# Dhrs4 (Dehydrogenase/reductase SDR family member 4) in Mus musculus (entries 1 to 205 of 411)

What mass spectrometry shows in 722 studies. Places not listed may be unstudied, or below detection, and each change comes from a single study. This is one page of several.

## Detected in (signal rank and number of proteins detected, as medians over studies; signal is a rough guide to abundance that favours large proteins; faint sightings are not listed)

  kidney tubules | #130 of 6100 (2 studies, 93 to 160)
  muscle-tendon junction | #180 of 3400 (1 study)
  sperm | #250 of 4200 (3 studies, 170 to 360)
  kidney | #310 of 4600 (29 studies, middle half 210 to 380)
  right ventricle | #330 of 4800 (4 studies, 230 to 380)
  MIN6 cells | #370 of 5600 (2 studies, 320 to 420)
  left ventricle | #350 of 4600 (7 studies, 110 to 410)
  type II pneumocytes | #220 of 1600 (1 study)
  heart left ventricle | #280 of 2500 (8 studies, middle half 230 to 320)
  heart | #330 of 3400 (38 studies, middle half 290 to 400)
  kidney (Mus musculus with Mouse kidney parvovirus) | #260 of 2100 (1 study)
  left atrium | #420 of 5300 (2 studies, 310 to 540)
  hepatocytes | #350 of 3600 (6 studies, 130 to 1500)
  intestinal organoids | #410 of 4600 (3 studies, 320 to 550)
  brown adipose tissue | #380 of 3800 (12 studies, middle half 300 to 520)
  cardiomyocytes | #240 of 1600 (4 studies, 200 to 380)
  colon epithelium (Mus musculus with Citrobacter rodentium) | #490 of 6300 (1 study)
  adipose tissue | #500 of 6500 (1 study)
  gonadal adipose tissue | #500 of 6400 (1 study)
  right atrium | #490 of 5500 (2 studies, 330 to 650)
  liver | #450 of 4300 (99 studies, middle half 350 to 530)
  kidney glomerulus | #680 of 8800 (1 study)
  extensor digitorum longus muscle | #450 of 3400 (2 studies, 200 to 700)
  visceral adipose tissue | #630 of 6300 (2 studies, 180 to 1100)
  small intestine epithelium | #520 of 4200 (2 studies, 400 to 650)
  submandibular gland | #500 of 3900 (1 study)
  heart infarct border zone | #440 of 2900 (1 study)
  lacrimal gland | #340 of 1500 (1 study)
  primary hepatocytes | #620 of 4900 (2 studies, 320 to 930)
  subcutaneous adipose tissue | #700 of 6200 (2 studies, 180 to 1200)
  intestine | #690 of 6000 (4 studies, 210 to 1500)
  soleus muscle | #550 of 3500 (8 studies, middle half 460 to 750)
  pancreatic epithelial cells | #690 of 5400 (1 study)
  spinal cord macrophages | #890 of 8400 (1 study)
  small intestine | #760 of 5200 (3 studies, 140 to 2600)
  gonadal white adipocytes | #930 of 7600 (1 study)
  colon epithelial cells | #830 of 5800 (4 studies, 500 to 1100)
  pancreatic islets | #830 of 5700 (6 studies, 440 to 1800)
  jejunum | #780 of 4500 (4 studies, 530 to 1300)
  pancreatic cancer organoids | #840 of 5100 (1 study)
  orthotopic ovarian tumor | #370 of 930 (1 study)
  quadriceps muscle | #690 of 3100 (3 studies, 520 to 1100)
  Paneth cells | #840 of 4600 (1 study)
  diaphragm | #1000 of 6100 (1 study)
  intestinal epithelial cells | #1100 of 7300 (1 study)
  γδT17 cells | #1000 of 6100 (1 study)
  epididymal white adipose tissue | #900 of 4800 (5 studies, 610 to 1000)
  skeletal muscle fibers | #530 of 1700 (2 studies, 210 to 850)
  glomerulus | #850 of 4200 (5 studies, 210 to 2000)
  ileum | #810 of 3800 (2 studies, 470 to 1200)
  skeletal muscle | #760 of 3300 (13 studies, middle half 640 to 1300)
  sublingual gland | #830 of 3900 (1 study)
  kidney cortex | #570 of 1800 (1 study)
  gastric epithelial cells | #910 of 4400 (1 study)
  spinal cord neural stem cells | #1000 of 5400 (1 study)
  splenic red pulp macrophages | #1100 of 6400 (1 study)
  tibialis anterior muscle | #630 of 2000 (3 studies, 580 to 1200)
  alveolar type 2 cells | #880 of 3700 (1 study)
  tendon | #800 of 3000 (2 studies, 300 to 1300)
  back skin dermis | #640 of 1900 (1 study)
  ear dermis | #650 of 2000 (1 study)
  cardiac outflow tract | #1200 of 6200 (1 study)
  colon enterocytes | #590 of 1500 (1 study)
  muscle | #900 of 3500 (2 studies, 820 to 980)
  colon absorptive progenitor cells | #630 of 1600 (1 study)
  B cells | #1200 of 6000 (3 studies, 1100 to 1500)
  gastrocnemius muscle | #860 of 3100 (6 studies, 740 to 1000)
  skin fibroblasts | #1100 of 5400 (1 study)
  neural stem cells | #1000 of 4000 (3 studies, 870 to 1500)
  subcutaneous white adipose tissue | #1300 of 6100 (3 studies, 660 to 1400)
  Paneth cells (Mus musculus with Salmonella enterica) | #1100 of 4600 (1 study)
  reprogrammed hepatocytes | #1000 of 3800 (1 study)
  cortical thymic epithelial cells | #880 of 2900 (1 study)
  glomeruli | #1600 of 9700 (1 study)
  bone marrow inflammatory monocytes | #1300 of 6700 (1 study)
  colon crypt stem cells | #660 of 1600 (1 study)
  thoracic aorta | #1500 of 7900 (1 study)
  mIMCD-3 cells | #1200 of 5100 (2 studies, 990 to 1400)
  astrocytes | #1400 of 6800 (2 studies, 500 to 2300)
  lung adenocarcinoma cells | #1200 of 5500 (1 study)
  B16 cells | #1300 of 5600 (1 study)
  Y1 cells | #1000 of 3400 (1 study)
  distal colon | #1400 of 6000 (1 study)
  abscess interface (Mus musculus with Staphylococcus aureus) | #840 of 2200 (1 study)
  iKras PDAC cells | #1300 of 5100 (1 study)
  large intestine | #1500 of 7300 (1 study)
  thymus | #1600 of 7800 (3 studies, 1400 to 1700)
  liver-recruited macrophages | #1200 of 4600 (1 study)
  lineage-negative bone marrow cells | #1200 of 4000 (1 study)
  LSK hematopoietic stem and progenitor cells | #720 of 1500 (1 study)
  reticulocytes | #830 of 2000 (1 study)
  CD4+ T cells | #1600 of 7100 (7 studies, 940 to 2100)
  B16-F10 cells | #1600 of 7400 (1 study)
  paw skin | #1600 of 6900 (2 studies, 1300 to 1900)
  J774A.1 cells | #1500 of 5900 (1 study)
  embryonic cerebral cortex | #1500 of 6200 (2 studies, 1400 to 1600)
  brain endothelial cells | #1200 of 4300 (5 studies, 940 to 2500)
  lung fibroblasts | #1600 of 7100 (1 study)
  stomach | #1700 of 7700 (3 studies, 1600 to 1800)
  lymph node T cells | #1600 of 7000 (1 study)
  bone marrow | #1300 of 4400 (4 studies, 870 to 1900)
  T cells | #1500 of 6100 (3 studies, 930 to 2800)
  forebrain | #1700 of 7600 (1 study)
  leukemia stem cells | #1500 of 6100 (2 studies, 1400 to 1600)
  mesangial cells | #1100 of 3500 (1 study)
  spleen B cells | #1500 of 5900 (2 studies, 1400 to 1500)
  somites | #1700 of 7500 (1 study)
  cultured microglia | #1700 of 7000 (1 study)
  urine | #890 of 2000 (1 study)
  blood basophils | #1200 of 3700 (1 study)
  spleen | #1700 of 7500 (9 studies, middle half 1400 to 2300)
  neocortex | #1500 of 5100 (1 study)
  cortical cultures | #1300 of 4200 (1 study)
  calvaria | #1400 of 4600 (1 study)
  spinal cord stem cell cultures | #1400 of 4900 (1 study)
  pancreas | #1700 of 7000 (3 studies, 1500 to 1900)
  cecum | #1300 of 4200 (1 study)
  prostate | #1100 of 3100 (2 studies, 1000 to 1300)
  proximal colon | #1600 of 5900 (1 study)
  colon secretory progenitor cells | #700 of 1100 (1 study)
  pelvis | #1600 of 6100 (1 study)
  fibroblasts | #1900 of 7900 (1 study)
  cancer-associated fibroblasts | #1600 of 5500 (1 study)
  ovary | #1800 of 6900 (2 studies, 1600 to 1900)
  marginal zone B cells | #1500 of 4900 (1 study)
  splenic marginal zone B cells | #1500 of 4900 (1 study)
  femur | #1700 of 6200 (1 study)
  activated splenocytes | #1500 of 5000 (1 study)
  forearm bone | #1700 of 6400 (1 study)
  colon | #1300 of 3700 (10 studies, middle half 1100 to 1600)
  cortical cultures (Mus musculus with Human alphaherpesvirus 1) | #1400 of 4100 (1 study)
  T-cell blasts | #1400 of 4100 (1 study)
  anterior presomitic mesoderm | #1900 of 7500 (1 study)
  AML cells | #1600 of 5600 (1 study)
  peritoneal macrophages | #1800 of 6800 (1 study)
  flexor digitorum brevis muscle | #900 of 1700 (1 study)
  NSC-34 cells | #1800 of 6300 (1 study)
  posterior presomitic mesoderm | #1900 of 7400 (1 study)
  hematopoietic progenitor cells | #1800 of 6600 (1 study)
  colon (Mus musculus with Citrobacter rodentium) | #1500 of 4700 (1 study)
  thalamus | #2100 of 8800 (1 study)
  tenocytes | #1800 of 6200 (1 study)
  olfactory bulb | #1400 of 3600 (3 studies, 1300 to 2400)
  primary neurons | #2200 of 9200 (1 study)
  Neuro-2a cells | #1900 of 6900 (3 studies, 1300 to 2000)
  bone marrow-derived macrophages | #1800 of 6100 (9 studies, middle half 1700 to 2200)
  intestinal crypts | #1400 of 3800 (2 studies, 1200 to 1600)
  bone marrow pro/pre-B cells | #1500 of 4200 (1 study)
  blood progenitor cells | #2100 of 8300 (1 study)
  triceps brachii muscle | #1100 of 2000 (1 study)
  GT1-7 cells | #1400 of 3700 (1 study)
  microglia | #1800 of 5600 (10 studies, middle half 1400 to 2100)
  N9 microglia | #1900 of 6300 (1 study)
  cortical astrocytes | #1900 of 6500 (1 study)
  head | #1800 of 5800 (1 study)
  dorsal root ganglion | #2100 of 7900 (3 studies, 1900 to 2500)
  testis | #1900 of 6600 (6 studies, 1300 to 2500)
  lung | #1800 of 5800 (17 studies, middle half 1300 to 2100)
  skin | #1200 of 2600 (3 studies, 1000 to 1900)
  nucleus accumbens | #1800 of 5400 (1 study)
  IMG microglial cells | #2100 of 7700 (2 studies, 1600 to 2700)
  round spermatids | #1900 of 6100 (2 studies)
  embryonic fibroblasts | #1900 of 5900 (22 studies, middle half 1600 to 2500)
  ventral tegmental area | #1400 of 3200 (1 study)
  sciatic nerve | #2000 of 6400 (5 studies, 1700 to 3000)
  brain | #1900 of 5800 (33 studies, middle half 1600 to 2300)
  bone marrow-derived dendritic cells (Mus musculus with Murine coronavirus) | #1300 of 2600 (1 study)
  cerebellum | #1900 of 5500 (9 studies, middle half 1500 to 2000)
  CD8+ T cells | #2100 of 6700 (12 studies, middle half 1900 to 2400)
  embryo | #2000 of 5700 (1 study)
  hepatoma cells | #2400 of 8600 (1 study)
  lymph node fibroblastic reticular cells | #1400 of 2800 (1 study)
  preCFU-E bone marrow progenitors | #1800 of 4400 (1 study)
  Th2 cells | #2200 of 7200 (2 studies, 2100 to 2400)
  primary myoblasts | #1900 of 5000 (2 studies, 1400 to 2300)
  inhibitory forebrain neurons | #1600 of 3800 (1 study)
  C2C12 myotubes | #1900 of 5300 (2 studies, 1700 to 2200)
  macrophages | #2000 of 5500 (2 studies, 1800 to 2200)
  dentate gyrus | #1900 of 4700 (1 study)
  fetal liver HSPCs | #1700 of 3800 (1 study)
  bone marrow-derived dendritic cells | #1400 of 2600 (1 study)
  kidney medullary cells | #1800 of 4200 (1 study)
  AML12 cells | #1800 of 4100 (3 studies, 1200 to 1800)
  hypothalamus | #2200 of 6200 (6 studies, 880 to 2700)
  neuroblastoma tumor | #2500 of 8200 (2 studies, 2000 to 3100)
  bone marrow monocytes | #1800 of 4100 (1 study)
  lung tumor | #2000 of 5000 (2 studies)
  podocytes | #2100 of 5500 (2 studies, 1500 to 2700)
  activated B cells | #2500 of 7800 (2 studies, 2200 to 2900)
  glomerular endothelial cells | #1800 of 4000 (1 study)
  naive CD4+ T cells | #1600 of 3100 (1 study)
  MEF cells | #2100 of 5100 (1 study)
  NIH-3T3 cells | #2200 of 5500 (4 studies, 1400 to 2200)
  cerebral microvessels | #1400 of 2300 (1 study)
  TtT/GF cells | #1300 of 2000 (1 study)
  natural killer cells | #2000 of 4600 (2 studies, 1800 to 2100)
  retinal progenitor cells | #2000 of 4700 (1 study)
  spinal cord | #1700 of 3400 (4 studies, 1300 to 2500)
  BMA3.1A7 cells | #2200 of 5500 (1 study)
  hippocampus | #2100 of 4800 (33 studies, middle half 1800 to 2500)
  C2C12 cells | #2300 of 6100 (2 studies, 1900 to 2700)
  peritoneal exudate cells | #2100 of 4700 (1 study)
  back skin | #1800 of 3600 (1 study)
  cytotoxic T cells | #2400 of 6600 (5 studies, 2300 to 2900)
  small cell lung cancer cells | #2300 of 5700 (1 study)